Subcellular compartments of human HEK293 proteins from a proximity-labelling map [1-413 of 2480]

Proximity-dependent biotinylation (BioID) fuses a promiscuous biotin ligase to a bait protein so that neighbouring proteins within roughly ten nanometres are tagged with biotin and can be captured and identified by mass spectrometry. Running many baits that mark known organelles and structures in HEK293 cells produces a profile for each detected protein. Matrix factorization of these profiles groups proteins with similar neighbours, and each protein is assigned the compartment that best matches its profile.

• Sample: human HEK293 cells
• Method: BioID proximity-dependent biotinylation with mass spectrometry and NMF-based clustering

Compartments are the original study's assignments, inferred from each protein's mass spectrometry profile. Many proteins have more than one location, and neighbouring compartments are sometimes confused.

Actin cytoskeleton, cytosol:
AP2-associated protein kinase 1 (AAK1): annotated in UniProt as cell membrane and membrane; Actin, aortic smooth muscle (ACTA2); Beta-actin-like protein 2 (ACTBL2); Actin, alpha cardiac muscle 1 (ACTC1); Alpha-actinin-4 (ACTN4); Cytosolic carboxypeptidase 1 (AGTPBP1); Allograft inflammatory factor 1-like (AIF1L); A-kinase anchor protein 13 (AKAP13); Retinal dehydrogenase 2 (ALDH1A2); Aldehyde dehydrogenase family 3 member B1 (ALDH3B1): annotated in UniProt as cell membrane.
AP-2 complex subunit alpha-1 (AP2A1): annotated in UniProt as cell membrane and membrane; AP-2 complex subunit alpha-2 (AP2A2): annotated in UniProt as cell membrane and membrane; AP-2 complex subunit sigma (AP2S1): annotated in UniProt as cell membrane and membrane; Rho GTPase-activating protein 17 (ARHGAP17); Rho GTPase-activating protein 35 (ARHGAP35); Actin-related protein 2/3 complex subunit 1A (ARPC1A); Actin-related protein 2/3 complex subunit 5 (ARPC5); Actin-related protein 2/3 complex subunit 5-like protein (ARPC5L); Arpin (ARPIN): annotated in UniProt as cell projection and lamellipodium; Asparagine synthetase [glutamine-hydrolyzing] (ASNS).
Ubiquitin-like-conjugating enzyme ATG3 (ATG3); ATR-interacting protein (ATRIP): annotated in UniProt as nucleus; BAG family molecular chaperone regulator 3 (BAG3); Breast cancer anti-estrogen resistance protein 1 (BCAR1); BCAS3 microtubule associated cell migration factor (BCAS3); BMP-2-inducible protein kinase (BMP2K): annotated in UniProt as nucleus; Mitotic checkpoint serine/threonine-protein kinase BUB1 (BUB1): annotated in UniProt as nucleus and chromosome; Mitotic checkpoint serine/threonine-protein kinase BUB1 beta (BUB1B); Uncharacterized protein C1orf198 (C1orf198); Uncharacterized protein C6orf132 (C6orf132).
Caldesmon (CALD1); Adenylyl cyclase-associated protein 1 (CAP1): annotated in UniProt as cell membrane; Adenylyl cyclase-associated protein 2 (CAP2): annotated in UniProt as cell membrane; F-actin-capping protein subunit alpha-1 (CAPZA1); E3 ubiquitin-protein ligase CBL (CBL); Coiled-coil domain-containing protein 25 (CCDC25): annotated in UniProt as cell membrane and endomembrane system; Coiled-coil domain-containing protein 50 (CCDC50); Coiled-coil domain-containing protein 6 (CCDC6); Coiled-coil domain-containing protein 91 (CCDC91): annotated in UniProt as membrane and Golgi; Coiled-coil domain-containing protein 92 (CCDC92).
CD2-associated protein (CD2AP); Cerebellar degeneration-related protein 2 (CDR2); Cerebellar degeneration-related protein 2-like (CDR2L); Major centromere autoantigen B (CENPB): annotated in UniProt as nucleus and chromosome; Cilia- and flagella-associated protein 36 (CFAP36); Clathrin heavy chain 1 (CLTC); Clathrin heavy chain 2 (CLTCL1); Calponin-2 (CNN2); Calponin-3 (CNN3); Protein cordon-bleu (COBL).
Cordon-bleu protein-like 1 (COBLL1); Conserved oligomeric Golgi complex subunit 7 (COG7): annotated in UniProt as Golgi; Coronin-1C (CORO1C); Coronin-7 (CORO7); Cleavage and polyadenylation specificity factor subunit 3 (CPSF3): annotated in UniProt as nucleus; Capping protein-inhibiting regulator of actin dynamics (CRACD); CREB-regulated transcription coactivator 1 (CRTC1); Beta/gamma crystallin domain-containing protein 1 (CRYBG1); Cleavage stimulation factor subunit 2 tau variant (CSTF2T): annotated in UniProt as nucleus; Src substrate cortactin (CTTN).
CTTNBP2 N-terminal-like protein (CTTNBP2NL); Disheveled-associated activator of morphogenesis 1 (DAAM1); Disabled homolog 2 (DAB2); Drebrin (DBN1); Drebrin-like protein (DBNL); mRNA-decapping enzyme 1A (DCP1A); DENN domain-containing protein 1A (DENND1A); Desmin (DES); Deoxyhypusine synthase (DHPS); Endoribonuclease Dicer (DICER1).
Dixin (DIXDC1); Dematin (DMTN); Protein kintoun (DNAAF2); Dynein axonemal heavy chain 5 (DNAH5); Dynamin-binding protein (DNMBP); Dedicator of cytokinesis protein 4 (DOCK4); Dihydropyrimidinase-related protein 2 (DPYSL2); Dihydropyrimidinase-related protein 3 (DPYSL3); Dihydropyrimidinase-related protein 4 (DPYSL4); Dihydropyrimidinase-related protein 5 (DPYSL5).
Desmoplakin (DSP); Segment polarity protein dishevelled homolog DVL-2 (DVL2); Segment polarity protein dishevelled homolog DVL-3 (DVL3); Protein ecdysoneless homolog (ECD); Enhancer of mRNA-decapping protein 4 (EDC4); Eukaryotic elongation factor 2 kinase (EEF2K); EF-hand domain-containing protein D1 (EFHD1): annotated in UniProt as mitochondrion; Eukaryotic translation initiation factor 2-alpha kinase 1 (EIF2AK1); Elongator complex protein 1 (ELP1); Elongator complex protein 4 (ELP4).
Elongator complex protein 6 (ELP6); Protein enabled homolog (ENAH); Alpha-endosulfine (ENSA); Epsin-2 (EPN2); Bifunctional glutamate/proline--tRNA ligase (EPRS1); Epidermal growth factor receptor substrate 15 (EPS15); Epidermal growth factor receptor substrate 15-like 1 (EPS15L1): annotated in UniProt as cell membrane and nucleus; DNA excision repair protein ERCC-6-like (ERCC6L): annotated in UniProt as chromosome and centromere; Ena/VASP-like protein (EVL); Ezrin (EZR).
Protein FAM107B (FAM107B); Protein FAM193A (FAM193A); Protein FAM83G (FAM83G); F-box only protein 30 (FBXO30); FYVE, RhoGEF and PH domain-containing protein 4 (FGD4); FH1/FH2 domain-containing protein 1 (FHOD1); FK506-binding protein 15 (FKBP15); Protein flightless-1 homolog (FLII); Formin-binding protein 1-like (FNBP1L); Forkhead box protein O1 (FOXO1).
Cyclin-G-associated kinase (GAK); GTPase-activating protein and VPS9 domain-containing protein 1 (GAPVD1): annotated in UniProt as membrane and endosome; ADP-ribosylation factor-binding protein GGA2 (GGA2): annotated in UniProt as Golgi and endosome membrane; PDZ domain-containing protein GIPC1 (GIPC1); ARF GTPase-activating protein GIT1 (GIT1); ARF GTPase-activating protein GIT2 (GIT2); Gephyrin (GPHN); Beta-adrenergic receptor kinase 1 (GRK2); Histone H3.2 (H3C15): annotated in UniProt as nucleus and chromosome; E3 ubiquitin-protein ligase HECTD1 (HECTD1).
Adenosine 5'-monophosphoramidase HINT1 (HINT1); Biotin--protein ligase (HLCS); Protein Hook homolog 1 (HOOK1); HCLS1-binding protein 3 (HS1BP3); Inosine-5'-monophosphate dehydrogenase 1 (IMPDH1); Alpha-internexin (INA); IQ calmodulin-binding motif-containing protein 1 (IQCB1); Interleukin-1 receptor-associated kinase 1 (IRAK1); Inositol-trisphosphate 3-kinase A (ITPKA); Intersectin-1 (ITSN1).
Intersectin-2 (ITSN2); Junction-mediating and -regulatory protein (JMY); Katanin p80 WD40 repeat-containing subunit B1 (KATNB1); Kelch-like ECH-associated protein 1 (KEAP1); Kinesin-like protein KIF11 (KIF11); Kinesin-like protein KIF21A (KIF21A); Kinesin light chain 1 (KLC1); Kinesin light chain 2 (KLC2); Kinetochore-associated protein 1 (KNTC1); Keratin, type I cytoskeletal 18 (KRT18).
Keratin, type I cytoskeletal 19 (KRT19); Keratin, type II cytoskeletal 8 (KRT8); LIM and SH3 domain protein 1 (LASP1); Plastin-2 (LCP1); LIM domain and actin-binding protein 1 (LIMA1); LIM and calponin homology domains-containing protein 1 (LIMCH1); LIM domain-containing protein 1 (LIMD1); LIM domain only protein 7 (LMO7); Lipoma-preferred partner (LPP); Leucine-rich repeat flightless-interacting protein 1 (LRRFIP1).
Leucine-rich repeat flightless-interacting protein 2 (LRRFIP2); Melanoma-associated antigen D2 (MAGED2); Dual specificity mitogen-activated protein kinase kinase 5 (MAP2K5); MLX-interacting protein (MLXIP); Myosin phosphatase Rho-interacting protein (MPRIP); Myocardin-related transcription factor A (MRTFA); Myocardin-related transcription factor B (MRTFB): annotated in UniProt as nucleus; Moesin (MSN); Protein MTSS 2 (MTSS2); c-Myc-binding protein (MYCBP).
Myelin transcription factor 1 (MYT1): annotated in UniProt as nucleus; NEDD4-binding protein 1 (N4BP1); N-acylneuraminate-9-phosphatase (NANP); Cytoplasmic protein NCK2 (NCK2); Nebulette (NEBL); Serine/threonine-protein kinase Nek9 (NEK9); Nestin (NES); Nexilin (NEXN); NHS-like protein 1 (NHSL1); Nuclear receptor-binding factor 2 (NRBF2).
ADP-sugar pyrophosphatase (NUDT5): annotated in UniProt as nucleus; ATPase PAAT (PAAT); Palladin (PALLD); PALM2-AKAP2 fusion protein (PALM2AKAP2): annotated in UniProt as apical cell membrane; PAS domain-containing serine/threonine-protein kinase (PASK); PRKC apoptosis WT1 regulator protein (PAWR); Programmed cell death protein 2-like (PDCD2L); PDZ and LIM domain protein 1 (PDLIM1); PDZ and LIM domain protein 3 (PDLIM3); PDZ and LIM domain protein 5 (PDLIM5).
PDZ and LIM domain protein 7 (PDLIM7); Profilin-1 (PFN1); Phosphoglycerate mutase 2 (PGAM2); Phagosome assembly factor 1 (PHAF1); Phosphorylase b kinase regulatory subunit alpha, skeletal muscle isoform (PHKA1): annotated in UniProt as cell membrane; Phosphatidylinositol 4-phosphate 3-kinase C2 domain-containing subunit alpha (PIK3C2A); E3 ubiquitin-protein ligase Praja-2 (PJA2); Plastin-1 (PLS1); Plastin-3 (PLS3); Centrosomal protein POC5 (POC5).
Protein phosphatase 1 regulatory subunit 12A (PPP1R12A); Phostensin (PPP1R18); Neurabin-2 (PPP1R9B); Serine/threonine-protein phosphatase 2A regulatory subunit B'' subunit alpha (PPP2R3A); Serine/threonine-protein phosphatase 2A regulatory subunit B'' subunit beta (PPP2R3B): annotated in UniProt as nucleus; Serine/threonine-protein phosphatase 2A 56 kDa regulatory subunit delta isoform (PPP2R5D); Serine/threonine-protein phosphatase 6 regulatory subunit 1 (PPP6R1); Serine/threonine-protein phosphatase 6 regulatory subunit 2 (PPP6R2); Serine/threonine-protein phosphatase 6 regulatory subunit 3 (PPP6R3); Protein kinase C zeta type (PRKCZ).
Protein arginine N-methyltransferase 7 (PRMT7); Proline and serine-rich protein 2 (PROSER2); Peripherin (PRPH); 26S proteasome non-ATPase regulatory subunit 12 (PSMD12); Focal adhesion kinase 1 (PTK2); Tyrosine-protein phosphatase non-receptor type 12 (PTPN12); Tyrosine-protein phosphatase non-receptor type 23 (PTPN23); Paxillin (PXN); Coiled-coil domain-containing protein R3HCC1L (R3HCC1L); Helicase ARIP4 (RAD54L2): annotated in UniProt as nucleus.
Ran-binding protein 9 (RANBP9); Rap1 GTPase-GDP dissociation stimulator 1 (RAP1GDS1); Ras-associated and pleckstrin homology domains-containing protein 1 (RAPH1); Ras association domain-containing protein 5 (RASSF5); REST corepressor 2 (RCOR2): annotated in UniProt as nucleus; Radixin (RDX); RalBP1-associated Eps domain-containing protein 1 (REPS1): annotated in UniProt as membrane and clathrin-coated pit; Receptor-interacting serine/threonine-protein kinase 2 (RIPK2); Large ribosomal subunit protein P2 (RPLP2); Scinderin (SCIN).
Sterol carrier protein 2 (SCP2); Syntenin-1 (SDCBP); Septin-10 (SEPTIN10); Septin-2 (SEPTIN2); Scm-like with four MBT domains protein 1 (SFMBT1): annotated in UniProt as nucleus; SH3 domain-containing protein 19 (SH3D19); Endophilin-A2 (SH3GL1); SH3 domain-containing kinase-binding protein 1 (SH3KBP1); Shootin-1 (SHTN1); NAD-dependent protein deacetylase sirtuin-2 (SIRT2).
Stromal membrane-associated protein 1 (SMAP1): annotated in UniProt as cell membrane; Serine/threonine-protein kinase SMG1 (SMG1); Small nuclear ribonucleoprotein E (SNRPE); Sorting nexin-4 (SNX4): annotated in UniProt as early endosome membrane; Sorbin and SH3 domain-containing protein 1 (SORBS1); Vinexin (SORBS3); Spartin (SPART); Kinetochore protein Spc24 (SPC24): annotated in UniProt as nucleus and chromosome; SRSF protein kinase 2 (SRPK2); Signal transducer and activator of transcription 2 (STAT2).
Serine/threonine-protein kinase 24 (STK24); Serine/threonine-protein kinase 3 (STK3); Serine/threonine-protein kinase 38 (STK38); Stathmin (STMN1); Striatin (STRN); Striatin-4 (STRN4); Small ubiquitin-related modifier 1 (SUMO1); Supervillin (SVIL); Synaptojanin-1 (SYNJ1); Transforming acidic coiled-coil-containing protein 3 (TACC3).
Transgelin-2 (TAGLN2); Threonine--tRNA ligase 1, cytoplasmic (TARS1); TBC1 domain family member 15 (TBC1D15); Tubulin-specific chaperone E (TBCE); Testin (TES); Alpha-globin transcription factor CP2 (TFCP2): annotated in UniProt as nucleus; tRNA (32-2'-O)-methyltransferase regulator THADA (THADA); Talin-2 (TLN2); Tropomodulin-1 (TMOD1); Tropomodulin-2 (TMOD2).
Tropomodulin-3 (TMOD3); Tropomyosin alpha-4 chain (TPM4); E3 ubiquitin-protein ligase TRIM62 (TRIM62); E3 ubiquitin-protein ligase TRIM9 (TRIM9); Thyroid receptor-interacting protein 6 (TRIP6); TSC22 domain family protein 2 (TSC22D2); Tetratricopeptide repeat protein 28 (TTC28); Gamma-tubulin complex component 3 (TUBGCP3); Twinfilin-1 (TWF1); Twinfilin-2 (TWF2).
Thioredoxin domain-containing protein 9 (TXNDC9); Ubiquitin-associated protein 1 (UBAP1); (E3-independent) E2 ubiquitin-conjugating enzyme (UBE2O); Upstream-binding protein 1 (UBP1): annotated in UniProt as nucleus; E3 ubiquitin-protein ligase UBR4 (UBR4); Protein unc-13 homolog D (UNC13D); Ubiquitin carboxyl-terminal hydrolase 15 (USP15); Ubiquitin carboxyl-terminal hydrolase 24 (USP24); Vasodilator-stimulated phosphoprotein (VASP); Vinculin (VCL).
Deubiquitinating protein VCPIP1 (VCPIP1); Vimentin (VIM); WASH complex subunit 1 (WASHC1); WASH complex subunit 2A (WASHC2A): annotated in UniProt as early endosome membrane and cell membrane; Actin nucleation-promoting factor WASL (WASL); WD repeat domain phosphoinositide-interacting protein 4 (WDR45); WAS/WASL-interacting protein family member 2 (WIPF2); WAS/WASL-interacting protein family member 3 (WIPF3); Serine/threonine-protein kinase WNK1 (WNK1); non-specific serine/threonine protein kinase (WNK2).
Serine/threonine-protein kinase WNK3 (WNK3); E3 ubiquitin-protein ligase XIAP (XIAP); Transcriptional coactivator YAP1 (YAP1); mRNA decay activator protein ZFP36L2 (ZFP36L2); Zinc finger protein 217 (ZNF217): annotated in UniProt as nucleus; Zinc finger protein 516 (ZNF516): annotated in UniProt as nucleus; Zyxin (ZYX).

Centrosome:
BRCA1-A complex subunit Abraxas 1 (ABRAXAS1): annotated in UniProt as nucleus; 3-ketoacyl-CoA thiolase, peroxisomal (ACAA1): annotated in UniProt as peroxisome; Acyl-coenzyme A thioesterase 8 (ACOT8): annotated in UniProt as peroxisome; Peroxisomal acyl-coenzyme A oxidase 1 (ACOX1): annotated in UniProt as peroxisome; Protein argonaute-2 (AGO2); A-kinase anchor protein 9 (AKAP9); Centrosome-associated protein ALMS1 (ALMS1); Angiomotin (AMOT): annotated in UniProt as cell junction and tight junction; Angiomotin-like protein 1 (AMOTL1): annotated in UniProt as cell junction and tight junction; Anaphase-promoting complex subunit 1 (ANAPC1); Rho guanine nucleotide exchange factor 6 (ARHGEF6): annotated in UniProt as cell projection and lamellipodium; Rho guanine nucleotide exchange factor 7 (ARHGEF7); Abnormal spindle-like microcephaly-associated protein (ASPM); 5-azacytidine-induced protein 2 (AZI2); BAH and coiled-coil domain-containing protein 1 (BAHCC1); Breast cancer anti-estrogen resistance protein 3 (BCAR3); Filensin (BFSP1); Protein bicaudal D homolog 1 (BICD1): annotated in UniProt as Golgi; Protein bicaudal D homolog 2 (BICD2); Dual E2 ubiquitin-conjugating enzyme/E3 ubiquitin-protein ligase BIRC6 (BIRC6); Breast cancer type 2 susceptibility protein (BRCA2).
Uncharacterized protein C19orf44 (C19orf44); C2 domain-containing protein 3 (C2CD3); Calcium-binding and coiled-coil domain-containing protein 1 (CALCOCO1); Caspase recruitment domain-containing protein 10 (CARD10); Catalase (CAT): annotated in UniProt as peroxisome; Coiled-coil domain-containing protein 112 (CCDC112); Coiled-coil domain-containing protein 138 (CCDC138); Coiled-coil domain-containing protein 14 (CCDC14); Coiled-coil domain-containing protein 15 (CCDC15); Coiled-coil domain-containing protein 18 (CCDC18); Coiled-coil domain-containing protein 22 (CCDC22); Coiled-coil domain-containing protein 57 (CCDC57); Centrosomal protein CCDC61 (CCDC61); Coiled-coil domain-containing protein 66 (CCDC66); Coiled-coil domain-containing protein 77 (CCDC77); Coiled-coil alpha-helical rod protein 1 (CCHCR1); G2/mitotic-specific cyclin-B2 (CCNB2); Centriolar coiled-coil protein of 110 kDa (CCP110); Centromere protein H (CENPH): annotated in UniProt as nucleus and chromosome; Centrosomal protein of 112 kDa (CEP112); Centrosomal protein of 120 kDa (CEP120).
Centrosomal protein of 128 kDa (CEP128); Centrosomal protein of 131 kDa (CEP131); Centrosomal protein of 135 kDa (CEP135); Centrosomal protein of 152 kDa (CEP152); Centrosomal protein of 162 kDa (CEP162); Centrosomal protein of 164 kDa (CEP164); Centrosomal protein of 192 kDa (CEP192); Centrosomal protein 20 (CEP20); Centrosome-associated protein CEP250 (CEP250); Centrosomal protein of 290 kDa (CEP290); Centrosomal protein of 295 kDa (CEP295); Centrosome-associated protein 350 (CEP350); Centrosomal protein of 55 kDa (CEP55); Centrosomal protein CEP57L1 (CEP57L1); Centrosomal protein of 63 kDa (CEP63); Centrosomal protein of 70 kDa (CEP70); Centrosomal protein of 72 kDa (CEP72); Centrosomal protein of 85 kDa (CEP85); Centrosomal protein of 85 kDa-like (CEP85L); Centrosomal protein of 95 kDa (CEP95); Centrosomal protein of 97 kDa (CEP97).
Cingulin (CGN): annotated in UniProt as cell junction and tight junction; Cingulin-like protein 1 (CGNL1): annotated in UniProt as cell junction and tight junction; CCR4-NOT transcription complex subunit 10 (CNOT10); Centlein (CNTLN); Centrobin (CNTROB); Centrosomal P4.1-associated protein (CPAP); Casein kinase I isoform alpha (CSNK1A1); Casein kinase I isoform epsilon (CSNK1E); Centrosome and spindle pole-associated protein 1 (CSPP1); Centriolar satellite-associated tubulin polyglutamylase complex regulator 1 (CSTPP1); Ubiquitin carboxyl-terminal hydrolase CYLD (CYLD); mRNA-decapping enzyme 1B (DCP1B); Dynactin subunit 3 (DCTN3); Peroxisomal 2,4-dienoyl-CoA reductase [(3E)-enoyl-CoA-producing] (DECR2): annotated in UniProt as peroxisome; Dynein axonemal heavy chain 10 (DNAH10); Histone-lysine N-methyltransferase, H3 lysine-79 specific (DOT1L): annotated in UniProt as nucleus; E3 ubiquitin-protein ligase DZIP3 (DZIP3); Erythroid differentiation-related factor 1 (EDRF1): annotated in UniProt as nucleus; Peroxisomal bifunctional enzyme (EHHADH): annotated in UniProt as peroxisome; Eukaryotic translation initiation factor 3 subunit H (EIF3H); Eukaryotic translation initiation factor 4E transporter (EIF4ENIF1).
Endosome-associated-trafficking regulator 1 (ENTR1); ELKS/Rab6-interacting/CAST family member 1 (ERC1); Ewing's tumor-associated antigen 1 (ETAA1): annotated in UniProt as nucleus; Exophilin-5 (EXPH5); Protein phosphatase EYA4 (EYA4); Protein FAM184A (FAM184A); Protein FAM184B (FAM184B); Protein FAM83H (FAM83H); Phenylalanine--tRNA ligase alpha subunit (FARSA); Fas-binding factor 1 (FBF1); Granule associated Rac and RHOG effector protein 1 (GARRE1); Dynein regulatory complex subunit 4 (GAS8); Glial fibrillary acidic protein (GFAP); GRB10-interacting GYF protein 1 (GIGYF1); Transcriptional activator GLI3 (GLI3); Dihydroxyacetone phosphate acyltransferase (GNPAT): annotated in UniProt as peroxisome; G patch domain-containing protein 1 (GPATCH1); Genetic suppressor element 1 (GSE1); Glycogen synthase kinase-3 beta (GSK3B); Glycogenin-1 (GYG1); HAUS augmin-like complex subunit 1 (HAUS1).
HAUS augmin-like complex subunit 2 (HAUS2); HAUS augmin-like complex subunit 3 (HAUS3); HAUS augmin-like complex subunit 4 (HAUS4); HAUS augmin-like complex subunit 5 (HAUS5); HAUS augmin-like complex subunit 6 (HAUS6); HAUS augmin-like complex subunit 7 (HAUS7); HAUS augmin-like complex subunit 8 (HAUS8); E3 ubiquitin-protein ligase HERC2 (HERC2); Huntingtin-interacting protein 1-related protein (HIP1R); Little elongation complex subunit 1 (ICE1): annotated in UniProt as nucleus and cajal body; Non-homologous end joining factor IFFO1 (IFFO1): annotated in UniProt as nucleus and nucleoplasm.

Most assignments agree with established locations: ER chaperones such as PDIA6, PPIB and SERPINH1 fall in the ER lumen, NEDD1, SPICE1 and CEP295 at the centrosome, and mitochondrial ribosome and tRNA-modifying proteins in the matrix. Some calls reflect where a protein spends time near the baits rather than its main home, for instance TP53 at the centrosome or the exportin CSE1L with the ER membrane. These calls come from proximity in one cultured cell line and may not hold in other cell types.